Title: Sorafenib versus DMSO: culture supernatant proteins of Staphylococcus aureus NCTC 8325

Sorafenib, a human kinase inhibitor used against cancer, kills S. aureus including MRSA. Here wild-type NCTC 8325 was incubated for 75 min with 1.5 µM sorafenib, about half its minimal inhibitory concentration, or with DMSO. Proteins in the filtered supernatant were compared to see how the drug affects protein release, which the study links to altered signal peptidase IB activity.

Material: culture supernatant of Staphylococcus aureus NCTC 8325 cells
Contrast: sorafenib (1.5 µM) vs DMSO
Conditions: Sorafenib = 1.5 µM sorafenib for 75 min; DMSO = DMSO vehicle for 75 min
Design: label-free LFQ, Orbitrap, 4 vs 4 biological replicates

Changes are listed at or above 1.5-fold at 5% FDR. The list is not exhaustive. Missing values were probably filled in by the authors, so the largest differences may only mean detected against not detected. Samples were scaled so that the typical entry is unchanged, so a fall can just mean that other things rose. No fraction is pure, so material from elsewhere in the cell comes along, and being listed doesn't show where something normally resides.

Of 801 proteins tested, 35 were higher and 12 lower in “Sorafenib” than in “DMSO”.

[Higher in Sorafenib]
gene_name	name	fold_change	replicates_agreeing
isdC	Iron-regulated surface determinant protein C	10x	4/4
SAOUHSC_02650	Uncharacterized lipoprotein SAOUHSC_02650	5.9x	4/4
SAOUHSC_01920	Lipoprotein	5x	4/4
SAOUHSC_00043	Flavodoxin-like fold domain-containing protein	4.8x	4/4
SAOUHSC_01467	Penicillin-binding protein 2	4.6x	4/4
SAOUHSC_02466	Truncated MHC class II analog protein	4.3x	4/4
SAOUHSC_01918	Excalibur calcium-binding domain-containing protein	4.1x	4/4
SAOUHSC_00918	Truncated MHC class II analog protein	4x	4/4
SAOUHSC_01949	Intracellular serine protease, putative	3.9x	4/4
SAOUHSC_01005	Pesticidal crystal protein Cry22Aa Ig-like domain-containing protein	3.6x	4/4
SAOUHSC_01187	Serine/threonine-protein kinase PrkC	3.6x	4/4
SAOUHSC_01084	Heme ABC transporter permease	3.4x	4/4
prsA	Foldase protein PrsA	3.4x	4/4
emp	Extracellular matrix protein-binding protein emp	3.4x	4/4
SAOUHSC_02257	Membrane anchored protein	3.3x	4/4
SAOUHSC_02583	Transcriptional regulator, putative	3.1x	4/4
SAOUHSC_02978	Phage infection protein, putative	3.1x	4/4
ebpS	Elastin-binding protein EbpS	3x	4/4
SAOUHSC_02080	Bacteriophage L54a, antirepressor, putative	3x	4/4
SAOUHSC_00094	Uncharacterized protein SAOUHSC_00094	2.9x	4/4
msrR	Regulatory protein MsrR	2.9x	4/4
SAOUHSC_00927	Oligopeptide ABC transporter, substrate-binding protein, putative	2.9x	4/4
SAOUHSC_01145	Penicillin-binding protein 1	2.8x	4/4
SAOUHSC_00997	Uncharacterized protein SAOUHSC_00997	2.7x	4/4
SAOUHSC_02057	DUTP pyrophosphatase	2.6x	4/4
recA	Protein RecA	2.6x	4/4
rho	Transcription termination factor Rho	2.6x	4/4
SAOUHSC_00671	Probable autolysin SsaALP	2.6x	4/4
lytM	Glycyl-glycine endopeptidase LytM	2.5x	4/4
lipA	Lipase 1	2.4x	4/4
SAOUHSC_02072	Conserved hypothetical phage protein	2.3x	4/4
esaA	Type VII secretion system accessory factor EsaA	2.3x	4/4
isaA	Probable transglycosylase IsaA	2x	4/4
SAOUHSC_00256	Peptidase C51 domain-containing protein	2x	4/4
SAOUHSC_02161	MHC class II analog protein	1.7x	4/4

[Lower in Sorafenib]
gene	name	fold_change	replicates_agreeing
SAOUHSC_01186	protein-serine/threonine phosphatase	13x	4/4
SAOUHSC_00382	NAD(P)-binding domain-containing protein	6.2x	4/4
guaC	GMP reductase	5.1x	4/4
purQ	Phosphoribosylformylglycinamidine synthase subunit PurQ	4.9x	4/4
sl11	Staphylococcal superantigen-like 11	3.4x	4/4
purD	Phosphoribosylamine--glycine ligase	3.3x	4/4
SAOUHSC_00192	Coagulase	3x	4/4
rpmE2	Large ribosomal subunit protein bL31B	3x	4/4
rplM	Large ribosomal subunit protein uL13	2.4x	4/4
rpsF	Small ribosomal subunit protein bS6	2.4x	4/4
rpsP	Small ribosomal subunit protein bS16	2.2x	4/4
rplF	Large ribosomal subunit protein uL6	2.1x	4/4

Proteins that rise are largely membrane-anchored lipoproteins and cell-envelope proteins, among them the heme-binding IsdC, penicillin-binding proteins 1 and 2, the foldase PrsA, EbpS, LytM and the kinase PrkC. Several ribosomal proteins and purine-metabolism enzymes (PurQ, PurD, GuaC) fall. The partner phosphatase of PrkC, SAOUHSC_01186, shows the largest decrease.